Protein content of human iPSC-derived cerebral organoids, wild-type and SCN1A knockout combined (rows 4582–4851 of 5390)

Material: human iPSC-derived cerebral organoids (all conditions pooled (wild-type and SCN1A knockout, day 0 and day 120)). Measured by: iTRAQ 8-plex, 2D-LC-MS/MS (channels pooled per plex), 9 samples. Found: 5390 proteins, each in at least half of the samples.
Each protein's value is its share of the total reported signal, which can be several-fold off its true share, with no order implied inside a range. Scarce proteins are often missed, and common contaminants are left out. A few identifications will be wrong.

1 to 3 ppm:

| Gene name | Protein |
| --- | --- |
| ABHD4 | (Lyso)-N-acylphosphatidylethanolamine lipase |
| ABRAXAS2 | BRISC complex subunit Abraxas 2 |
| ACAD10 | Acyl-CoA dehydrogenase family member 10 |
| ACAP2 | Arf-GAP with coiled-coil, ANK repeat and PH domain-containing protein 2 |
| AFAP1 | Actin filament-associated protein 1 |
| ALAD | Delta-aminolevulinic acid dehydratase |
| ALG6 | Dolichyl pyrophosphate Man9GlcNAc2 alpha-1,3-glucosyltransferase |
| ALG8 | Dolichyl pyrophosphate Glc1Man9GlcNAc2 alpha-1,3-glucosyltransferase |
| ALS2 | Alsin |
| ANAPC4 | Anaphase-promoting complex subunit 4 |
| ANKHD1 | Ankyrin repeat and KH domain-containing protein 1 |
| ANKRD13D/ANKRD13A | Ankyrin repeat domain-containing protein 13D |
| APAF1 | Apoptotic protease-activating factor 1 |
| APOBEC3C | DNA dC->dU-editing enzyme APOBEC-3C |
| ARHGEF11 | Rho guanine nucleotide exchange factor 11 |
| ASF1A | Histone chaperone ASF1A |
| ATG12 | Ubiquitin-like protein ATG12 |
| ATG9A | Autophagy-related protein 9A |
| B3GAT3 | Galactosylgalactosylxylosylprotein 3-beta-glucuronosyltransferase 3 |
| B3GLCT | Beta-1,3-glucosyltransferase |
| B4GALT4 | Beta-1,4-galactosyltransferase 4 |
| BLOC1S1 | Biogenesis of lysosome-related organelles complex 1 subunit 1 |
| BLOC1S3 | Biogenesis of lysosome-related organelles complex 1 subunit 3 |
| BORCS5 | BLOC-1-related complex subunit 5 |
| BRSK2 | Serine/threonine-protein kinase BRSK2 |
| C15orf38-AP3S2 | Arpin |
| C1GALT1 | Glycoprotein-N-acetylgalactosamine 3-beta-galactosyltransferase 1 |
| C2orf69 | Mitochondrial protein C2orf69 |
| C4A/C4B | Complement C4-A |
| CBARP | Voltage-dependent calcium channel beta subunit-associated regulatory protein |
| CCDC43 | Coiled-coil domain-containing protein 43 |
| CCDC50 | Coiled-coil domain-containing protein 50 |
| CCDC93 | Coiled-coil domain-containing protein 93 |
| CCNA2 | Cyclin-A2 |
| CD46 | Membrane cofactor protein |
| CDK5RAP1 | Mitochondrial tRNA methylthiotransferase CDK5RAP1 |
| CERS1 | Ceramide synthase 1 |
| CERS4 | Ceramide synthase 4 |
| CIP2A | Protein CIP2A |
| CKAP2 | Cytoskeleton-associated protein 2 |
| CLCC1 | Chloride channel CLIC-like protein 1 |
| CLCN3 | H(+)/Cl(-) exchange transporter 3 |
| CLCN6 | H(+)/Cl(-) exchange transporter 6 |
| CLCN7 | H(+)/Cl(-) exchange transporter 7 |
| CLYBL | Citramalyl-CoA lyase, mitochondrial |
| CNPY4 | Protein canopy homolog 4 |
| COA1 | Cytochrome c oxidase assembly factor 1 homolog |
| COG2 | Conserved oligomeric Golgi complex subunit 2 |
| COG8 | Conserved oligomeric Golgi complex subunit 8 |
| COLGALT2 | Procollagen galactosyltransferase 2 |
| CPNE8 | Copine-8 |
| CROT | Peroxisomal carnitine O-octanoyltransferase |
| CTNNAL1 | Alpha-catulin |
| DAXX | Death domain-associated protein 6 |
| DBR1 | Lariat debranching enzyme |
| DCAF8 | DDB1- and CUL4-associated factor 8 |
| DDA1 | DET1- and DDB1-associated protein 1 |
| DDX19B | ATP-dependent RNA helicase DDX19B |
| DHODH | Dihydroorotate dehydrogenase (quinone), mitochondrial |
| DHX33 | ATP-dependent RNA helicase DHX33 |
| DIAPH2 | Protein diaphanous homolog 2 |
| DNER | Delta and Notch-like epidermal growth factor-related receptor |
| DTNA | Dystrobrevin alpha |
| DTX3 | Probable E3 ubiquitin-protein ligase DTX3 |
| ECSIT | Evolutionarily conserved signaling intermediate in Toll pathway, mitochondrial |
| EFR3B | Protein EFR3 homolog B |
| EIF4EBP1 | Eukaryotic translation initiation factor 4E-binding protein 1 |
| ELMO1 | Engulfment and cell motility protein 1 |
| EPHA2 | Ephrin type-A receptor 2 |
| EPHA5 | Ephrin type-A receptor 5 |
| FAM120C | Constitutive coactivator of PPAR-gamma-like protein 2 |
| FAM83D | Protein FAM83D |
| FAT1 | Protocadherin Fat 1 |
| FBXO41 | F-box only protein 41 |
| FHOD1 | FH1/FH2 domain-containing protein 1 |
| FNBP1 | Formin-binding protein 1 |
| FOXK1 | Forkhead box protein K1 |
| FRG1 | Protein FRG1 |
| FRMD4A | FERM domain-containing protein 4A |
| FTSJ1 | tRNA (cytidine(32)/guanosine(34)-2'-O)-methyltransferase |
| GBA2 | Non-lysosomal glucosylceramidase |
| GCG | Pro-glucagon |
| GDA | Guanine deaminase |
| GEMIN8 | Gem-associated protein 8 |
| GET1 | Guided entry of tail-anchored proteins factor 1 |
| GNB5 | G protein subunit beta 5 |
| GNG3 | Guanine nucleotide-binding protein G(I)/G(S)/G(O) subunit gamma-3 |
| GOLM2 | Protein GOLM2 |
| GPAT4 | Glycerol-3-phosphate acyltransferase 4 |
| GRB7 | Growth factor receptor-bound protein 7 |
| GRIP1 | Glutamate receptor-interacting protein 1 |
| H7C417 | CRAL-TRIO domain-containing protein |
| HLCS | Biotin--protein ligase |
| HMGA2 | High mobility group protein HMGI-C |
| HS2ST1 | Heparan sulfate 2-O-sulfotransferase 1 |
| HS6ST2 | Heparan-sulfate 6-O-sulfotransferase 2 |
| IDO1 | Indoleamine 2,3-dioxygenase 1 |
| IGF1R | Insulin-like growth factor 1 receptor |
| IGLON5 | IgLON family member 5 |
| IMPA2 | Inositol monophosphatase 2 |
| INTS14 | Integrator complex subunit 14 |
| IQSEC2 | IQ motif and SEC7 domain-containing protein 2 |
| IRF2BP1 | Interferon regulatory factor 2-binding protein 1 |
| KANK1 | KN motif and ankyrin repeat domain-containing protein 1 |
| KDM5C | Lysine-specific demethylase 5C |
| KIAA0319L | Dyslexia-associated protein KIAA0319-like protein |
| KIAA0930 | Uncharacterized protein KIAA0930 |
| KIAA1217 | Sickle tail protein homolog |
| KIAA2013 | Uncharacterized protein KIAA2013 |
| KYAT1 | Kynurenine--oxoglutarate transaminase 1 |
| LRRC20 | Leucine-rich repeat-containing protein 20 |
| MADD | MAP kinase-activating death domain protein |
| MAEA | E3 ubiquitin-protein transferase MAEA |
| MAN1B1 | Endoplasmic reticulum mannosyl-oligosaccharide 1,2-alpha-mannosidase |
| MARCHF5 | E3 ubiquitin-protein ligase MARCHF5 |
| MARS2 | Methionine--tRNA ligase, mitochondrial |
| MASTL | Serine/threonine-protein kinase greatwall |
| MDK | Midkine |
| MED1 | Mediator of RNA polymerase II transcription subunit 1 |
| MED20 | Mediator of RNA polymerase II transcription subunit 20 |
| MED28 | Mediator of RNA polymerase II transcription subunit 28 |
| METTL26 | Methyltransferase-like 26 |
| MFAP2 | Microfibrillar-associated protein 2 |
| MFN1 | Mitofusin-1 |
| MFSD3 | Major facilitator superfamily domain-containing protein 3 |
| MLST8 | Target of rapamycin complex subunit LST8 |
| MME | Neprilysin |
| MMTAG2 | Multiple myeloma tumor-associated protein 2 |
| MOCS2 | Molybdopterin synthase catalytic subunit |
| MON2 | Protein MON2 homolog |
| MPDU1 | Mannose-P-dolichol utilization defect 1 protein |
| MRPL14 | Large ribosomal subunit protein uL14m |
| MRPL33 | Large ribosomal subunit protein bL33m |
| MT-CO1 | Cytochrome c oxidase subunit 1 |
| MTG1 | Mitochondrial ribosome-associated GTPase 1 |
| MTIF3 | Translation initiation factor IF-3, mitochondrial |
| MTM1 | Myotubularin |
| MYCBP2 | E3 ubiquitin-protein ligase MYCBP2 |
| MYO1D | Unconventional myosin-Id |
| NAA20 | N-alpha-acetyltransferase 20 |
| NACAD | NAC-alpha domain-containing protein 1 |
| NCKIPSD | NCK-interacting protein with SH3 domain |
| NELL2 | Protein kinase C-binding protein NELL2 |
| NOA1 | Nitric oxide-associated protein 1 |
| NOM1 | Nucleolar MIF4G domain-containing protein 1 |
| NR2C2AP | Nuclear receptor 2C2-associated protein |
| NRF1 | Nuclear respiratory factor 1 |
| NUBPL | Iron-sulfur cluster transfer protein NUBPL |
| OBSL1 | Obscurin-like protein 1 |
| OGDHL | 2-oxoglutarate dehydrogenase-like, mitochondrial |
| OSBPL11 | Oxysterol-binding protein-related protein 11 |
| OSBPL1A | Oxysterol-binding protein-related protein 1 |
| OSTF1 | Osteoclast-stimulating factor 1 |
| OSTM1 | Osteopetrosis-associated transmembrane protein 1 |
| OTULIN | Ubiquitin thioesterase otulin |
| PAXBP1 | PAX3- and PAX7-binding protein 1 |
| PCSK1 | Neuroendocrine convertase 1 |
| PDE5A | cGMP-specific 3',5'-cyclic phosphodiesterase |
| PDF | Peptide deformylase, mitochondrial |
| PEX1 | Peroxisomal ATPase PEX1 |
| PEX11B | Peroxisomal membrane protein 11B |
| PEX3 | Peroxisomal biogenesis factor 3 |
| PHKA2 | Phosphorylase b kinase regulatory subunit alpha, liver isoform |
| PICK1 | PRKCA-binding protein |
| PIK3R2 | Phosphatidylinositol 3-kinase regulatory subunit beta |
| PLSCR3 | Phospholipid scramblase 3 |
| PNPO | Pyridoxine-5'-phosphate oxidase |
| POLR1D | DNA-directed RNA polymerases I and III subunit RPAC2 |
| POLR2K | DNA-directed RNA polymerases I, II, and III subunit RPABC4 |
| POLRMT | DNA-directed RNA polymerase, mitochondrial |
| PPIC | Peptidyl-prolyl cis-trans isomerase C |
| PPIE | Peptidyl-prolyl cis-trans isomerase E |
| PRKAB2 | 5'-AMP-activated protein kinase subunit beta-2 |
| PRNP | Major prion protein |
| PRPH | Peripherin |
| PRRT2 | Proline-rich transmembrane protein 2 |
| PTGDS | Prostaglandin-H2 D-isomerase |
| PTPMT1 | Phosphatidylglycerophosphatase and protein-tyrosine phosphatase 1 |
| QPCTL | Glutaminyl-peptide cyclotransferase-like protein |
| RAB11FIP5 | Rab11 family-interacting protein 5 |
| RAB24 | Ras-related protein Rab-24 |
| RABEPK | Rab9 effector protein with kelch motifs |
| RB1 | Retinoblastoma-associated protein |
| RBM15B | Putative RNA-binding protein 15B |
| RBM33 | RNA-binding protein 33 |
| RBM7 | RNA-binding protein 7 |
| RBSN | Rabenosyn-5 |
| RCCD1 | RCC1 domain-containing protein 1 |
| RFC1 | Replication factor C subunit 1 |
| RFLNB | Refilin-B |
| RHOG | Rho-related GTP-binding protein RhoG |
| RILPL1 | RILP-like protein 1 |
| RMND5A | E3 ubiquitin-protein transferase RMND5A |
| RNASEH1 | Ribonuclease H1 |
| RNASEH2C | Ribonuclease H2 subunit C |
| RNF25 | E3 ubiquitin-protein ligase RNF25 |
| RNF41 | E3 ubiquitin-protein ligase NRDP1 |
| ROGDI | Protein rogdi homolog |
| RSL24D1 | Probable ribosome biogenesis protein RLP24 |
| RTF2 | Replication termination factor 2 |
| RTKN | Rhotekin |
| RUFY2 | RUN and FYVE domain-containing protein 2 |
| RYBP | RING1 and YY1-binding protein |
| SAP30 | Histone deacetylase complex subunit SAP30 |
| SAT2 | Thialysine N-epsilon-acetyltransferase |
| SCN2A/SCN9A/SCN3A | Sodium channel protein type 2 subunit alpha |
| SFXN5 | Sideroflexin-5 |
| SH3GL3 | Endophilin-A3 |
| SHFL | Shiftless antiviral inhibitor of ribosomal frameshifting protein |
| SIPA1L1 | Signal-induced proliferation-associated 1-like protein 1 |
| SLAIN2 | SLAIN motif-containing protein 2 |
| SLC12A4 | Solute carrier family 12 member 4 |
| SLC16A2 | Monocarboxylate transporter 8 |
| SMC6 | Structural maintenance of chromosomes protein 6 |
| SMG8 | Nonsense-mediated mRNA decay factor SMG8 |
| SNTB2 | Beta-2-syntrophin |
| SNX15 | Sorting nexin-15 |
| SNX18 | Sorting nexin-18 |
| SORCS2 | VPS10 domain-containing receptor SorCS2 |
| SOS1/SOS2 | Son of sevenless homolog 1 |
| SPAG5 | Sperm-associated antigen 5 |
| SPC25 | Kinetochore protein Spc25 |
| SPOCK1 | Testican-1 |
| SQOR | Sulfide:quinone oxidoreductase, mitochondrial |
| SRXN1 | Sulfiredoxin-1 |
| STAT2 | Signal transducer and activator of transcription 2 |
| STIM1 | Stromal interaction molecule 1 |
| SYT11 | Synaptotagmin-11 |
| TANC2 | Protein TANC2 |
| TARBP2 | RISC-loading complex subunit TARBP2 |
| TBC1D5 | TBC1 domain family member 5 |
| TBCK | TBC domain-containing protein kinase-like protein |
| TBPL1 | TATA box-binding protein-like 1 |
| TCAF1 | TRPM8 channel-associated factor 1 |
| TCF3 | Transcription factor E2-alpha |
| TDRP | Testis development-related protein |
| THNSL1 | Threonine synthase-like 1 |
| TIMM22 | Mitochondrial import inner membrane translocase subunit Tim22 |
| TJAP1 | Tight junction-associated protein 1 |
| TM7SF2 | Delta(14)-sterol reductase TM7SF2 |
| TMEM106B | Transmembrane protein 106B |
| TMEM201 | Transmembrane protein 201 |
| TMF1 | TATA element modulatory factor |
| TMLHE | Trimethyllysine dioxygenase, mitochondrial |
| TNFRSF10B | Tumor necrosis factor receptor superfamily member 10B |
| TRAM1 | Translocating chain-associated membrane protein 1 |
| TRAPPC10 | Trafficking protein particle complex subunit 10 |
| TRAPPC8 | Trafficking protein particle complex subunit 8 |
| TUSC2 | Tumor suppressor candidate 2 |
| TUSC3 | Dolichyl-diphosphooligosaccharide--protein glycosyltransferase subunit TUSC3 |
| UBE2F | NEDD8-conjugating enzyme UBE2F |
| USF1 | Upstream stimulatory factor 1 |
| USP4 | Ubiquitin carboxyl-terminal hydrolase 4 |
| USP46/USP12 | Ubiquitin carboxyl-terminal hydrolase 46 |
| UTP25 | U3 small nucleolar RNA-associated protein 25 homolog |
| VAMP7 | Vesicle-associated membrane protein 7 |
| VPS13D | Intermembrane lipid transfer protein VPS13D |
| VPS26C | Vacuolar protein sorting-associated protein 26C |
| WASH3P/WASH2P/WASHC1/… | Putative WAS protein family homolog 3 |
| WDR46 | WD repeat-containing protein 46 |
| WDR55 | WD repeat-containing protein 55 |
| WDR70 | WD repeat-containing protein 70 |
| WNT3 | Proto-oncogene Wnt-3 |
| WRAP53 | Telomerase Cajal body protein 1 |
| XRCC4 | DNA repair protein XRCC4 |
| YBX2 | Y-box-binding protein 2 |
| ZC3H13 | Zinc finger CCCH domain-containing protein 13 |
| ZC3H7A | Zinc finger CCCH domain-containing protein 7A |
| ZC3H7B | Zinc finger CCCH domain-containing protein 7B |
| ZNF121 | Zinc finger protein 121 |